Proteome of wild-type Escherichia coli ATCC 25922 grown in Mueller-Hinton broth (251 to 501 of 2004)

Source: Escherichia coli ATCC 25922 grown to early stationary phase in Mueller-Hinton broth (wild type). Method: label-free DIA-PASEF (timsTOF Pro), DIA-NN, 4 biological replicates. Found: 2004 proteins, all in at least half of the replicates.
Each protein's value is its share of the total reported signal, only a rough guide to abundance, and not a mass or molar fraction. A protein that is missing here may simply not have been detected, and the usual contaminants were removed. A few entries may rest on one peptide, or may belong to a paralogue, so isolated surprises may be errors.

Rank,Gene,Share (%),Seen in
251,gltI,0.084,4/4
252,yajC,0.083,4/4
253,pyrF,0.083,4/4
254,infC,0.083,4/4
255,rplM,0.082,4/4
256,bamB,0.082,4/4
257,rraA,0.082,4/4
258,tdcB,0.081,4/4
259,proC,0.081,4/4
260,rbsB,0.08,4/4
261,rho,0.08,4/4
262,uspG,0.08,4/4
263,hupB,0.08,4/4
264,pyrG,0.079,4/4
265,sdhD,0.079,4/4
266,eco,0.079,4/4
267,caiF,0.079,4/4
268,dapD,0.079,4/4
269,nusG,0.078,4/4
270,glnH,0.078,4/4
271,hisG,0.078,4/4
272,frdC,0.077,4/4
273,ppiD,0.076,4/4
274,cyoA,0.076,4/4
275,dacA,0.076,4/4
276,sseA,0.074,4/4
277,glcG,0.074,4/4
278,pqiA,0.074,4/4
279,lpoB,0.073,4/4
280,ftnA,0.073,4/4
281,uspE,0.073,4/4
282,ftsH,0.072,4/4
283,nagA,0.072,4/4
284,lpxA,0.072,4/4
285,glmM,0.072,4/4
286,ettA,0.071,4/4
287,nuoA,0.07,4/4
288,nmpC,0.07,4/4
289,gmhA,0.07,4/4
290,efeO,0.069,4/4
291,btsT,0.069,4/4
292,cadA,0.069,4/4
293,malI,0.069,4/4
294,infB,0.068,4/4
295,entE,0.068,4/4
296,cstA,0.068,4/4
297,frdB,0.068,4/4
298,dcd,0.067,4/4
299,acrA,0.067,4/4
300,dps,0.067,4/4
301,frdD,0.066,4/4
302,ribC,0.066,4/4
303,lysS,0.066,4/4
304,lrp,0.066,4/4
305,dadA,0.066,4/4
306,zwf,0.065,4/4
307,glyS,0.064,4/4
308,bamC,0.064,4/4
309,accC,0.064,4/4
310,nuoF,0.064,4/4
311,rplY,0.064,4/4
312,asnA,0.064,4/4
313,lldD,0.063,4/4
314,relE,0.063,4/4
315,bcsA,0.063,4/4
316,entF,0.063,4/4
317,prlC,0.063,4/4
318,nuoC,0.062,4/4
319,bcp,0.062,4/4
320,yceH,0.062,4/4
321,yggE,0.062,4/4
322,mngR,0.061,4/4
323,ssb,0.061,4/4
324,pgi,0.061,4/4
325,gnsB,0.061,4/4
326,gstB,0.061,4/4
327,malK,0.061,4/4
328,speB,0.061,4/4
329,sdhB,0.06,4/4
330,purL,0.06,4/4
331,serC,0.059,4/4
332,mprA,0.059,4/4
333,ackA,0.058,4/4
334,rph,0.058,4/4
335,nrdD,0.058,4/4
336,tyrS,0.057,4/4
337,pepT,0.057,4/4
338,guaC,0.057,4/4
339,alaC,0.057,4/4
340,recA,0.057,4/4
341,nuoI,0.056,4/4
342,metK,0.056,4/4
343,tdh,0.056,4/4
344,fepA,0.056,4/4
345,glyQ,0.056,4/4
346,yciI,0.055,4/4
347,nuoJ,0.055,3/4
348,glnB,0.055,4/4
349,fklB,0.054,4/4
350,folD,0.054,4/4
351,hinT,0.054,4/4
352,tsx,0.054,4/4
353,bipA,0.054,4/4
354,lipA,0.054,4/4
355,folX,0.054,4/4
356,rpoD,0.053,4/4
357,ftsZ,0.053,4/4
358,fucO,0.053,4/4
359,fruA,0.053,4/4
360,kdsB,0.053,4/4
361,fre,0.053,4/4
362,fabZ,0.052,4/4
363,ydfG,0.052,4/4
364,hisS,0.052,4/4
365,glgC,0.051,4/4
366,dcrB,0.051,4/4
367,gldA,0.051,4/4
368,rnb,0.051,4/4
369,zapB,0.051,4/4
370,yibA,0.051,4/4
371,yeeZ,0.051,4/4
372,tolB,0.05,4/4
373,dapA,0.05,4/4
374,malM,0.049,4/4
375,garR,0.049,4/4
376,fabA,0.049,4/4
377,rplW,0.049,4/4
378,metQ,0.049,4/4
379,yfiF,0.048,4/4
380,glmU,0.048,4/4
381,wrbA,0.048,4/4
382,acuI,0.048,4/4
383,gyrA,0.048,4/4
384,nusB,0.048,4/4
385,zapG,0.048,4/4
386,htpX,0.047,4/4
387,hscA,0.047,4/4
388,udp,0.047,4/4
389,yhfA,0.047,4/4
390,folE,0.047,4/4
391,gpmI,0.047,4/4
392,tdcC,0.047,4/4
393,fdoH,0.047,4/4
394,proS,0.047,4/4
395,cra,0.047,4/4
396,ftsI,0.046,4/4
397,dolP,0.046,4/4
398,yciN,0.046,4/4
399,nfsB,0.045,4/4
400,miaB,0.045,4/4
401,hflX,0.045,4/4
402,accB,0.045,4/4
403,hslV,0.045,4/4
404,fbp,0.045,4/4
405,feoA,0.045,4/4
406,gor,0.044,4/4
407,purU,0.044,4/4
408,mpl,0.044,4/4
409,trxB,0.044,4/4
410,dld,0.044,4/4
411,trpA,0.043,4/4
412,secD,0.043,4/4
413,emrA,0.043,4/4
414,ybiS,0.043,4/4
415,ddlA,0.043,4/4
416,hrpB,0.043,4/4
417,yfcL,0.043,4/4
418,yajG,0.043,4/4
419,prfC,0.043,4/4
420,yniA,0.043,4/4
421,speA,0.043,4/4
422,sra,0.042,4/4
423,fkpA,0.042,4/4
424,slyD,0.042,4/4
425,dsbA,0.042,4/4
426,ldhA,0.042,4/4
427,rlpA,0.042,4/4
428,mtnN,0.042,4/4
429,srmB,0.042,4/4
430,damX,0.042,4/4
431,raiA,0.041,4/4
432,yqjH,0.041,4/4
433,sthA,0.041,4/4
434,entC,0.041,4/4
435,cysS,0.041,4/4
436,ushA,0.04,4/4
437,grxD,0.04,4/4
438,hslU,0.04,4/4
439,iscS,0.04,4/4
440,glgB,0.04,4/4
441,argG,0.04,4/4
442,purM,0.04,4/4
443,pepD,0.04,4/4
444,galF,0.04,4/4
445,usg,0.04,4/4
446,deoC,0.039,4/4
447,aceA,0.039,4/4
448,tolQ,0.039,4/4
449,dctA,0.039,4/4
450,ppc,0.039,4/4
451,aroK,0.039,4/4
452,trmB,0.039,4/4
453,hemY,0.039,4/4
454,seqA,0.039,4/4
455,der,0.039,4/4
456,pepN,0.038,4/4
457,gyrB,0.038,4/4
458,kdpB,0.038,4/4
459,pyrC,0.038,4/4
460,yhiI,0.038,4/4
461,asnB,0.038,4/4
462,pepB,0.038,4/4
463,thrC,0.038,4/4
464,cspC,0.038,4/4
465,rodZ,0.038,4/4
466,ribB,0.038,4/4
467,yeiP,0.038,4/4
468,galU,0.038,4/4
469,citE,0.038,4/4
470,greA,0.037,4/4
471,bamD,0.037,4/4
472,feoB,0.037,4/4
473,ilvE,0.037,4/4
474,yfcZ,0.037,4/4
475,azoR,0.037,4/4
476,secA,0.037,4/4
477,thrA,0.036,4/4
478,maeA,0.036,4/4
479,zntA,0.036,4/4
480,nfuA,0.036,4/4
481,yhbS,0.036,4/4
482,ycfP,0.036,4/4
483,ubiE,0.036,4/4
484,pepE,0.036,4/4
485,iadA,0.036,4/4
486,aroD,0.036,4/4
487,nadC,0.036,4/4
488,glpK,0.035,4/4
489,clpA,0.035,4/4
490,ndk,0.035,4/4
491,rpiA,0.035,4/4
492,pdxH,0.035,4/4
493,ompX,0.035,4/4
494,mukB,0.035,4/4
495,fdoG,0.035,4/4
496,speE,0.035,4/4
497,manC,0.034,4/4
498,dtpB,0.034,4/4
499,fabH,0.034,4/4
500,pntB,0.033,4/4
501,gshB,0.033,4/4